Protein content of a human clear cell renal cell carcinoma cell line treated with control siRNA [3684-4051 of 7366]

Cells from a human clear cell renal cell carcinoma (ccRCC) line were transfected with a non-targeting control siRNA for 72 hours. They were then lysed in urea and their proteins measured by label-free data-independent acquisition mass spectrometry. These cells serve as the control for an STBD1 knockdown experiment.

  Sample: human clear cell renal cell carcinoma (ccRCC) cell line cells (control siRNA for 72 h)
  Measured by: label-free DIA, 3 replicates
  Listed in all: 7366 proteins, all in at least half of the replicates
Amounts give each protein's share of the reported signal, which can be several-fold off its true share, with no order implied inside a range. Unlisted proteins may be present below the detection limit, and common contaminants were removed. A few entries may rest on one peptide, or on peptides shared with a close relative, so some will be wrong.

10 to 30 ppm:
gene	accession	protein_name
AACS	Q86V21	Acetoacetyl-CoA synthetase
ABCC1	P33527	Multidrug resistance-associated protein 1
ABCC5/ABCC2	O15440	ATP-binding cassette sub-family C member 5
ABHD12	Q8N2K0	Lysophosphatidylserine lipase ABHD12
ABL2	P42684	Tyrosine-protein kinase ABL2
ACAA1	P09110	3-ketoacyl-CoA thiolase, peroxisomal
ACADSB	P45954	Short/branched chain specific acyl-CoA dehydrogenase, mitochondrial
ACAP2	Q15057	Arf-GAP with coiled-coil, ANK repeat and PH domain-containing protein 2
ADD1	P35611	Alpha-adducin
ADGRE5	P48960	Adhesion G protein-coupled receptor E5
AGPAT5	Q9NUQ2	1-acyl-sn-glycerol-3-phosphate acyltransferase epsilon
AGRN	O00468	Agrin
AGTRAP	Q6RW13	Type-1 angiotensin II receptor-associated protein
AKAP1	Q92667	A-kinase anchor protein 1, mitochondrial
AKAP10	O43572	A-kinase anchor protein 10, mitochondrial
AKAP9	Q99996	A-kinase anchor protein 9
ALDH16A1	Q8IZ83	Aldehyde dehydrogenase family 16 member A1
ALDH1A1/ALDH2/ALDH1B1/…	P00352	Aldehyde dehydrogenase 1A1
ALKBH5	Q6P6C2	RNA demethylase ALKBH5
ANAPC7	Q9UJX3	Anaphase-promoting complex subunit 7
ANO6	Q4KMQ2	Anoctamin-6
APPL2	Q8NEU8	DCC-interacting protein 13-beta
ARFGEF1	Q9Y6D6	Brefeldin A-inhibited guanine nucleotide-exchange protein 1
ARFIP2	P53365	Arfaptin-2
ARHGEF28	Q8N1W1	Rho guanine nucleotide exchange factor 28
ARMC1	Q9NVT9	Armadillo repeat-containing protein 1
ARPIN	Q7Z6K5	Arpin
ASCC2	Q9H1I8	Activating signal cointegrator 1 complex subunit 2
ASCC3	Q8N3C0	Activating signal cointegrator 1 complex subunit 3
ASDURF	L0R819	ASNSD1 upstream open reading frame protein
ATG5	Q9H1Y0	Autophagy protein 5
BAZ2A	Q9UIF9	Bromodomain adjacent to zinc finger domain protein 2A
BCL2L13	Q9BXK5	Bcl-2-like protein 13
C11orf54	Q9H0W9	Ester hydrolase C11orf54
C17orf75	Q9HAS0	Protein Njmu-R1
C1orf167	Q5SNV9	Uncharacterized protein C1orf167
C2orf49	Q9BVC5	Ashwin
C8orf33	Q9H7E9	UPF0488 protein C8orf33
C8orf82	Q6P1X6	UPF0598 protein C8orf82
CADM2	Q8N3J6	Cell adhesion molecule 2
CAMSAP2	Q08AD1	Calmodulin-regulated spectrin-associated protein 2
CASC3	O15234	Protein CASC3
CASK	O14936	Peripheral plasma membrane protein CASK
CCDC134	Q9H6E4	Coiled-coil domain-containing protein 134
CCDC25	Q86WR0	Coiled-coil domain-containing protein 25
CCDC51	Q96ER9	Mitochondrial potassium channel
CCDC59	Q9P031	Thyroid transcription factor 1-associated protein 26
CCDC93	Q567U6	Coiled-coil domain-containing protein 93
CCNK	O75909	Cyclin-K
CCZ1B/CCZ1	P86790	Vacuolar fusion protein CCZ1 homolog B
CDC16	Q13042	Cell division cycle protein 16 homolog
CDC42BPA/CDC42BPB	Q5VT25	Serine/threonine-protein kinase MRCK alpha
CDC42EP3	Q9UKI2	Cdc42 effector protein 3
CDH13	P55290	Cadherin-13
CDK12	Q9NYV4	Cyclin-dependent kinase 12
CDK7	P50613	Cyclin-dependent kinase 7
CDKAL1	Q5VV42	Threonylcarbamoyladenosine tRNA methylthiotransferase
CDKN2AIP	Q9NXV6	CDKN2A-interacting protein
CEP131	Q9UPN4	Centrosomal protein of 131 kDa
CHD1/CHD2/CHD9/…	O14646	Chromodomain-helicase-DNA-binding protein 1
CHD1L	Q86WJ1	Chromodomain-helicase-DNA-binding protein 1-like
CHMP6	Q96FZ7	Charged multivesicular body protein 6
CHMP7	Q8WUX9	Charged multivesicular body protein 7
CIAO2A	Q9H5X1	Cytosolic iron-sulfur assembly component 2A
CLN6	Q9NWW5	Ceroid-lipofuscinosis neuronal protein 6
CNOT7	Q9UIV1	CCR4-NOT transcription complex subunit 7
COASY	Q13057	Bifunctional coenzyme A synthase
COG1	Q8WTW3	Conserved oligomeric Golgi complex subunit 1
COX19	Q49B96	Cytochrome c oxidase assembly protein COX19
CRIPT	Q9P021	Cysteine-rich PDZ-binding protein
CRLF3	Q8IUI8	Cytokine receptor-like factor 3
CSNK1E	P49674	Casein kinase I isoform epsilon
CTDNEP1	O95476	CTD nuclear envelope phosphatase 1
CUTC	Q9NTM9	Copper homeostasis protein cutC homolog
CWC22	Q9HCG8	Pre-mRNA-splicing factor CWC22 homolog
CWC27	Q6UX04	Spliceosome-associated protein CWC27 homolog
CYBC1	Q9BQA9	Cytochrome b-245 chaperone 1
CYTH3/CYTH1/CYTH2	O43739	Cytohesin-3
DCAF1	Q9Y4B6	DDB1- and CUL4-associated factor 1
DCAF7	P61962	DDB1- and CUL4-associated factor 7
DCK	P27707	Deoxycytidine kinase
DCTD	P32321	Deoxycytidylate deaminase
DHX33	Q9H6R0	ATP-dependent RNA helicase DHX33
DHX36	Q9H2U1	ATP-dependent DNA/RNA helicase DHX36
DIAPH2	O60879	Protein diaphanous homolog 2
DIS3L2	Q8IYB7	DIS3-like exonuclease 2
DKK1	O94907	Dickkopf-related protein 1
DNAJC13	O75165	DnaJ homolog subfamily C member 13
DOCK5	Q9H7D0	Dedicator of cytokinesis protein 5
DOCK9	Q9BZ29	Dedicator of cytokinesis protein 9
DPP7	Q9UHL4	Dipeptidyl peptidase 2
DUS3L	Q96G46	tRNA-dihydrouridine(47) synthase [NAD(P)(+)]-like
DYNLL2	Q96FJ2	Dynein light chain 2, cytoplasmic
EBI3	Q14213	Interleukin-27 subunit beta
ECSIT	Q9BQ95	Evolutionarily conserved signaling intermediate in Toll pathway, mitochondrial
EDC3	Q96F86	Enhancer of mRNA-decapping protein 3
EEF1AKMT4	P0DPD7	EEF1A lysine methyltransferase 4
EIF2AK4	Q9P2K8	eIF-2-alpha kinase GCN2
ELP3	Q9H9T3	Elongator complex protein 3
ELP5	Q8TE02	Elongator complex protein 5
EMC9	Q9Y3B6	ER membrane protein complex subunit 9
EML3	Q32P44	Echinoderm microtubule-associated protein-like 3
ENDOG	Q14249	Endonuclease G, mitochondrial
EPHX1	P07099	Epoxide hydrolase 1
ERCC2	P18074	General transcription and DNA repair factor IIH helicase subunit XPD
ERI1	Q8IV48	3'-5' exoribonuclease 1
F3	P13726	Tissue factor
FAM174B	Q3ZCQ3	Membrane protein FAM174B
FBXL18	Q96ME1	F-box/LRR-repeat protein 18
FCHO2	Q0JRZ9	F-BAR domain only protein 2
FDX2	Q6P4F2	Ferredoxin-2, mitochondrial
FGD6	Q6ZV73	FYVE, RhoGEF and PH domain-containing protein 6
FHIP2A	Q5W0V3	FHF complex subunit HOOK interacting protein 2A
FKBP5	Q13451	Peptidyl-prolyl cis-trans isomerase FKBP5
FSTL1	Q12841	Follistatin-related protein 1
GABARAPL2	P60520	Gamma-aminobutyric acid receptor-associated protein-like 2
GALK2	Q01415	N-acetylgalactosamine kinase
GATB	O75879	Glutamyl-tRNA(Gln) amidotransferase subunit B, mitochondrial
GFER	P55789	FAD-linked sulfhydryl oxidase ALR
GGA1	Q9UJY5	ADP-ribosylation factor-binding protein GGA1
GLA	P06280	Alpha-galactosidase A
GLB1	P16278	Beta-galactosidase
GLG1	Q92896	Golgi apparatus protein 1
GLMN	Q92990	Glomulin
GLT8D1	Q68CQ7	Glycosyltransferase 8 domain-containing protein 1
GMPR	P36959	GMP reductase 1
GNAQ	P50148	Guanine nucleotide-binding protein G(q) subunit alpha
GOLGA4	Q13439	Golgin subfamily A member 4
GOLGA7	Q7Z5G4	Golgin subfamily A member 7
GOLIM4	O00461	Golgi integral membrane protein 4
GOLT1B	Q9Y3E0	Vesicle transport protein GOT1B
GPATCH11	Q8N954	G patch domain-containing protein 11
GPN1	Q9HCN4	GPN-loop GTPase 1
GPRASP2	Q96D09	G-protein coupled receptor-associated sorting protein 2
GPX3	P22352	Glutathione peroxidase 3
GTF3C1	Q12789	General transcription factor 3C polypeptide 1
GTF3C5	Q9Y5Q8	General transcription factor 3C polypeptide 5
GTPBP10	A4D1E9	GTP-binding protein 10
GYS1	P13807	Glycogen [starch] synthase, muscle
HECTD1	Q9ULT8	E3 ubiquitin-protein ligase HECTD1
HGH1	Q9BTY7	Protein HGH1 homolog
HIF1AN	Q9NWT6	Hypoxia-inducible factor 1-alpha inhibitor
HOMER1/HOMER3	Q86YM7	Homer protein homolog 1
HPF1	Q9NWY4	Histone PARylation factor 1
HS2ST1	Q7LGA3	Heparan sulfate 2-O-sulfotransferase 1
HSBP1	O75506	Heat shock factor-binding protein 1
IDH2	P48735	Isocitrate dehydrogenase [NADP], mitochondrial
IFIT2	P09913	Interferon-induced protein with tetratricopeptide repeats 2
INPP1	P49441	Inositol polyphosphate 1-phosphatase
INTS1	Q8N201	Integrator complex subunit 1
INTS11	Q5TA45	Integrator complex subunit 11
IQGAP3	Q86VI3	Ras GTPase-activating-like protein IQGAP3
JAGN1	Q8N5M9	Protein jagunal homolog 1
JUND	P17535	Transcription factor JunD
KIRREL1	Q96J84	Kin of IRRE-like protein 1
KMT2A	Q03164	Histone-lysine N-methyltransferase 2A
KNSTRN	Q9Y448	Small kinetochore-associated protein
LARP6	Q9BRS8	La-related protein 6
LAT2	Q9GZY6	Linker for activation of T-cells family member 2
LCMT1	Q9UIC8	Leucine carboxyl methyltransferase 1
LGMN	Q99538	Legumain
LGR4	Q9BXB1	Leucine-rich repeat-containing G-protein coupled receptor 4
LPCAT2	Q7L5N7	Lysophosphatidylcholine acyltransferase 2
LRCH1	Q9Y2L9	Leucine-rich repeat and calponin homology domain-containing protein 1
LRRC1	Q9BTT6	Leucine-rich repeat-containing protein 1
LRRC41	Q15345	Leucine-rich repeat-containing protein 41
LRWD1	Q9UFC0	Leucine-rich repeat and WD repeat-containing protein 1
LSM14B	Q9BX40	Protein LSM14 homolog B
LYRM4	Q9HD34	LYR motif-containing protein 4
MACROH2A2	Q9P0M6	Core histone macro-H2A.2
MARK3	P27448	MAP/microtubule affinity-regulating kinase 3
MCM3AP	O60318	Germinal-center associated nuclear protein
MECP2	P51608	Methyl-CpG-binding protein 2
MED16	Q9Y2X0	Mediator of RNA polymerase II transcription subunit 16
MED20	Q9H944	Mediator of RNA polymerase II transcription subunit 20
MED8	Q96G25	Mediator of RNA polymerase II transcription subunit 8
MET/SRC/FRK/…	P08581	Hepatocyte growth factor receptor
METTL26	Q96S19	Methyltransferase-like 26
METTL3	Q86U44	N(6)-adenosine-methyltransferase catalytic subunit METTL3
MFF	Q9GZY8	Mitochondrial fission factor
MFSD1	Q9H3U5	Lysosomal dipeptide transporter MFSD1
MIA3	Q5JRA6	Transport and Golgi organization protein 1 homolog
MICAL1	Q8TDZ2	[F-actin]-monooxygenase MICAL1
MICAL3	Q7RTP6	[F-actin]-monooxygenase MICAL3
MKRN2	Q9H000	E3 ubiquitin-protein ligase makorin-2
MOB2	Q70IA6	MOB kinase activator 2
MORF4L2	Q15014	Mortality factor 4-like protein 2
MOXD1	Q6UVY6	DBH-like monooxygenase protein 1
MPI	P34949	Mannose-6-phosphate isomerase
MPRIP	Q6WCQ1	Myosin phosphatase Rho-interacting protein
MRPL51	Q4U2R6	Large ribosomal subunit protein mL51
MRPL55	Q7Z7F7	Large ribosomal subunit protein mL55
MSLN	Q13421	Mesothelin
MSRA	Q9UJ68	Mitochondrial peptide methionine sulfoxide reductase
MSRB2	Q9Y3D2	Methionine-R-sulfoxide reductase B2, mitochondrial
MT2A	P02795	Metallothionein-2
MTARC1/MTARC2	Q5VT66	Mitochondrial amidoxime-reducing component 1
MTNAP1	Q9BSJ5	Mitochondrial nucleoid-associated protein 1
MYO18A	Q92614	Unconventional myosin-XVIIIa
MYO9B	Q13459	Unconventional myosin-IXb
N4BP1	O75113	NEDD4-binding protein 1
NABP1	Q96AH0	SOSS complex subunit B2
NBDY	A0A0U1RRE5	Negative regulator of P-body association
NCK1	P16333	SH2/SH3 adapter protein NCK1
NDC1	Q9BTX1	Nucleoporin NDC1
NDRG1	Q92597	Protein NDRG1
NDUFB5	O43674	NADH dehydrogenase [ubiquinone] 1 beta subcomplex subunit 5, mitochondrial
NDUFB6	O95139	NADH dehydrogenase [ubiquinone] 1 beta subcomplex subunit 6
NELFB	Q8WX92	Negative elongation factor B
NFATC2IP	Q8NCF5	NFATC2-interacting protein
NKAP	Q8N5F7	NF-kappa-B-activating protein
NMD3	Q96D46	60S ribosomal export protein NMD3
NOL8	Q76FK4	Nucleolar protein 8
NRF1	Q16656	Nuclear respiratory factor 1
NT5DC2	Q9H857	5'-nucleotidase domain-containing protein 2
NUB1	Q9Y5A7	NEDD8 ultimate buster 1
NUDT2	P50583	Bis(5'-nucleosyl)-tetraphosphatase [asymmetrical]
NUDT9	Q9BW91	ADP-ribose pyrophosphatase, mitochondrial
OSGEPL1	Q9H4B0	tRNA N6-adenosine threonylcarbamoyltransferase, mitochondrial
OTUD6B	Q8N6M0	Deubiquitinase OTUD6B
OXTR	P30559	Oxytocin receptor
P3H3	Q8IVL6	Prolyl 3-hydroxylase 3
P3H4	Q92791	Endoplasmic reticulum protein SC65
P4HA2	O15460	Prolyl 4-hydroxylase subunit alpha-2
PAXX	Q9BUH6	Protein PAXX
PBXIP1	Q96AQ6	Pre-B-cell leukemia transcription factor-interacting protein 1
PC	P11498	Pyruvate carboxylase, mitochondrial
PCCB	P05166	Propionyl-CoA carboxylase beta chain, mitochondrial
PEX3	P56589	Peroxisomal biogenesis factor 3
PHPT1	Q9NRX4	14 kDa phosphohistidine phosphatase
PIK3C2A	O00443	Phosphatidylinositol 4-phosphate 3-kinase C2 domain-containing subunit alpha
PIR	O00625	Pirin
PISD	Q9UG56	Phosphatidylserine decarboxylase proenzyme, mitochondrial
PKLR	P30613	Pyruvate kinase PKLR
PLAU	P00749	Urokinase-type plasminogen activator
PLCB3	Q01970	1-phosphatidylinositol 4,5-bisphosphate phosphodiesterase beta-3
PLCG1	P19174	1-phosphatidylinositol 4,5-bisphosphate phosphodiesterase gamma-1
PLEKHF1	Q96S99	Pleckstrin homology domain-containing family F member 1
PLGRKT	Q9HBL7	Plasminogen receptor (KT)
PLSCR1	O15162	Phospholipid scramblase 1
PNKP	Q96T60	Bifunctional polynucleotide phosphatase/kinase
POGZ	Q7Z3K3	Pogo transposable element with ZNF domain
POLD2	P49005	DNA polymerase delta subunit 2
POLD3	Q15054	DNA polymerase delta subunit 3
PPFIBP1/PPFIBP2	Q86W92	Liprin-beta-1
PPIL4	Q8WUA2	Peptidyl-prolyl cis-trans isomerase-like 4
PPP1R12C	Q9BZL4	Protein phosphatase 1 regulatory subunit 12C
PPP1R8	Q12972	Nuclear inhibitor of protein phosphatase 1
PRCC	Q92733	Proline-rich protein PRCC
PRKD2	Q9BZL6	Serine/threonine-protein kinase D2
PRKRIP1	Q9H875	PRKR-interacting protein 1
PTPN2	P17706	Tyrosine-protein phosphatase non-receptor type 2
QPRT	Q15274	Nicotinate-nucleotide pyrophosphorylase [carboxylating]
RAB39B	Q96DA2	Ras-related protein Rab-39B
RAB4A	P20338	Ras-related protein Rab-4A
RABAC1	Q9UI14	Prenylated Rab acceptor protein 1
RABGEF1	Q9UJ41	Rab5 GDP/GTP exchange factor
RAP1A	P62834	Ras-related protein Rap-1A
RBBP6	Q7Z6E9	E3 ubiquitin-protein ligase RBBP6
RBIS	Q8N0T1	Ribosomal biogenesis factor
RBM19	Q9Y4C8	Probable RNA-binding protein 19
RBM45	Q8IUH3	RNA-binding protein 45
RBMX2	Q9Y388	RNA-binding motif protein, X-linked 2
RELB	Q01201	Transcription factor RelB
REXO4	Q9GZR2	RNA exonuclease 4
RGS4	P49798	Regulator of G-protein signaling 4
RHOT1	Q8IXI2	Mitochondrial Rho GTPase 1
RIF1	Q5UIP0	Telomere-associated protein RIF1
RIOK3	O14730	Serine/threonine-protein kinase RIO3
RNF14	Q9UBS8	E3 ubiquitin-protein ligase RNF14
RNF2	Q99496	E3 ubiquitin-protein ligase RING2
RP9	Q8TA86	Retinitis pigmentosa 9 protein
RRM1	P23921	Ribonucleoside-diphosphate reductase large subunit
RRP36	Q96EU6	Ribosomal RNA processing protein 36 homolog
RTF2	Q9BY42	Replication termination factor 2
SAG	P10523	S-arrestin
SCAF8	Q9UPN6	SR-related and CTD-associated factor 8
SCD5	Q86SK9	Stearoyl-CoA desaturase 5
SDAD1	Q9NVU7	Protein SDA1 homolog
SELENOS	Q9BQE4	Selenoprotein S
SELENOT	P62341	Thioredoxin reductase-like selenoprotein T
SERINC3	Q13530	Serine incorporator 3
SERPINB9	P50453	Serpin B9
SETD3	Q86TU7	Actin-histidine N-methyltransferase
SGSM2	O43147	Small G protein signaling modulator 2
SHARPIN	Q9H0F6	Sharpin
SIL1	Q9H173	Nucleotide exchange factor SIL1
SLC30A9	Q6PML9	Proton-coupled zinc antiporter SLC30A9, mitochondrial
SLC33A1	O00400	Acetyl-coenzyme A transporter 1
SLMAP	Q14BN4	Sarcolemmal membrane-associated protein
SMARCA2/SMARCA4	P51531	SWI/SNF-related matrix-associated actin-dependent regulator of chromatin subfamily A member 2
SMCHD1	A6NHR9	Structural maintenance of chromosomes flexible hinge domain-containing protein 1
SMG9	Q9H0W8	Nonsense-mediated mRNA decay factor SMG9
SNX4	O95219	Sorting nexin-4
SPATS2L	Q9NUQ6	SPATS2-like protein
SPDL1	Q96EA4	Protein Spindly
SPECC1L	Q69YQ0	Cytospin-A
SPIN1	Q9Y657	Spindlin-1
SPPL2A	Q8TCT8	Signal peptide peptidase-like 2A
STAT2	P52630	Signal transducer and activator of transcription 2
STAT6	P42226	Signal transducer and activator of transcription 6
STBD1	O95210	Starch-binding domain-containing protein 1
STK39	Q9UEW8	STE20/SPS1-related proline-alanine-rich protein kinase
STX6	O43752	Syntaxin-6
SUN2	Q9UH99	SUN domain-containing protein 2
SVIL	O95425	Supervillin
SVIP	Q8NHG7	Small VCP/p97-interacting protein
SYNE3	Q6ZMZ3	Nesprin-3
TAF9	Q16594	Transcription initiation factor TFIID subunit 9
TBC1D10A	Q9BXI6	TBC1 domain family member 10A
TBL1XR1	Q9BZK7	F-box-like/WD repeat-containing protein TBL1XR1
TCIRG1	Q13488	V-type proton ATPase 116 kDa subunit a 3
TERF2IP	Q9NYB0	Telomeric repeat-binding factor 2-interacting protein 1
TFB1M	Q8WVM0	Dimethyladenosine transferase 1, mitochondrial
TGFB1I1	O43294	Transforming growth factor beta-1-induced transcript 1 protein
THOC3	Q96J01	THO complex subunit 3
THY1	P04216	Thy-1 membrane glycoprotein
TIMM21	Q9BVV7	Mitochondrial import inner membrane translocase subunit Tim21
TMBIM1	Q969X1	Protein lifeguard 3
TMEM14C	Q9P0S9	Transmembrane protein 14C
TMEM167A	Q8TBQ9	Protein kish-A
TMEM185B	Q9H7F4	Transmembrane protein 185B
TNFRSF10A	O00220	Tumor necrosis factor receptor superfamily member 10A
TNFRSF10D	Q9UBN6	Tumor necrosis factor receptor superfamily member 10D
TNS3	Q68CZ2	Tensin-3
TRAPPC4	Q9Y296	Trafficking protein particle complex subunit 4
TRIM11	Q96F44	E3 ubiquitin-protein ligase TRIM11
TRIM3	O75382	Tripartite motif-containing protein 3
TRIM65	Q6PJ69	E3 ubiquitin-protein ligase TRIM65
TRIO	O75962	Triple functional domain protein
TTC19	Q6DKK2	Tetratricopeptide repeat protein 19, mitochondrial
TTC4	O95801	Tetratricopeptide repeat protein 4
TXNL4A	P83876	Thioredoxin-like protein 4A
UBE2G1	P62253	Ubiquitin-conjugating enzyme E2 G1
UBL3	O95164	Ubiquitin-like protein 3
UBL7	Q96S82	Ubiquitin-like protein 7
UBR5	O95071	E3 ubiquitin-protein ligase UBR5
UGCG	Q16739	Ceramide glucosyltransferase
UQCC2	Q9BRT2	Ubiquinol-cytochrome c reductase complex assembly factor 2
USE1	Q9NZ43	Vesicle transport protein USE1
USP36	Q9P275	Ubiquitin carboxyl-terminal hydrolase 36
USP48	Q86UV5	Ubiquitin carboxyl-terminal hydrolase 48
UTP11	Q9Y3A2	Probable U3 small nucleolar RNA-associated protein 11
UTP25	Q68CQ4	U3 small nucleolar RNA-associated protein 25 homolog
VPS11	Q9H270	Vacuolar protein sorting-associated protein 11 homolog
VPS26B	Q4G0F5	Vacuolar protein sorting-associated protein 26B
VPS39	Q96JC1	Vam6/Vps39-like protein
VPS53	Q5VIR6	Vacuolar protein sorting-associated protein 53 homolog
VRK1	Q99986	Serine/threonine-protein kinase VRK1
VWA8	A3KMH1	von Willebrand factor A domain-containing protein 8
WAPL	Q7Z5K2	Wings apart-like protein homolog
WASH6P	Q9NQA3	WAS protein family homolog 6
WASHC5	Q12768	WASH complex subunit 5
WDR4	P57081	tRNA (guanine-N(7)-)-methyltransferase non-catalytic subunit WDR4
WDR6	Q9NNW5	tRNA (34-2'-O)-methyltransferase regulator WDR6
WIPF2	Q8TF74	WAS/WASL-interacting protein family member 2
WIPI1	Q5MNZ9	WD repeat domain phosphoinositide-interacting protein 1
XRN1	Q8IZH2	5'-3' exoribonuclease 1
YIPF6	Q96EC8	Protein YIPF6
YTHDC2	Q9H6S0	3'-5' RNA helicase YTHDC2
YY1	P25490	Transcriptional repressor protein YY1
ZC2HC1A	Q96GY0	Zinc finger C2HC domain-containing protein 1A
ZC3H4	Q9UPT8	Zinc finger CCCH domain-containing protein 4
ZNF148	Q9UQR1	Zinc finger protein 148
ZNF346	Q9UL40	Zinc finger protein 346
ZNF706	Q9Y5V0	Zinc finger protein 706
ZNHIT6	Q9NWK9	Box C/D snoRNA protein 1
ZW10	O43264	Centromere/kinetochore protein zw10 homolog